# lldD (L-lactate dehydrogenase) in Pseudomonas aeruginosa

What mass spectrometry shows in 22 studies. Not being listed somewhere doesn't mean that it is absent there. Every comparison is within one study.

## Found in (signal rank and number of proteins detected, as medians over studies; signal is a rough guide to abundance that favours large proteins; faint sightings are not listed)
* cultured cells (Pseudomonas aeruginosa with Pseudomonas phage WCHPA-P1)  rank 350 of 3400 (1 study)
* intracellular in epithelial cells (Pseudomonas aeruginosa with Homo sapiens)  rank 520 of 4200 (1 study)
* cultured cells (Pseudomonas aeruginosa with Pseudomonas phage phiKZ)  rank 610 of 3000 (2 studies, 350 to 870)
* cultured cells  rank 1100 of 2800 (17 studies, middle half 600 to 1500)
* pellicle biofilm  rank 1100 of 1800 (1 study)

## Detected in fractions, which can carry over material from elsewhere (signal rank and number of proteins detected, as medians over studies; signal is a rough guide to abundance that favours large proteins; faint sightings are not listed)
* cultured cells, membranes  rank 300 of 3600 (1 study)

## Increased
* SsoPox W263I lactonase vs inactive SsoPox 5A8 — Pseudomonas aeruginosa PA14 cultures — 68× (n=4)
* SsoPox W263I plus GcL lactonases vs inactive SsoPox 5A8 — Pseudomonas aeruginosa PA14 cultures — 58× (n=4)
* carbenicillin (4 h) vs untreated 4 h control — Pseudomonas aeruginosa clinical isolate LESB58 grown in cation-adjusted Mueller-Hinton broth — 1.8× (n=4)
* 3 h vs 1 h of growth — Pseudomonas aeruginosa PA14 liquid cultures — 2.1× (n=4)

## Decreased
* nutrient-replete growth vs 48 h nitrogen starvation — Pseudomonas aeruginosa UCBPP-PA14 cells in MOPS minimal medium — 2.9× (n=4)
* 6 h vs 1 h of growth — Pseudomonas aeruginosa PA14 liquid cultures — 1.7× (n=4)
* 10 h vs 1 h of growth — Pseudomonas aeruginosa PA14 liquid cultures — 2× (n=4)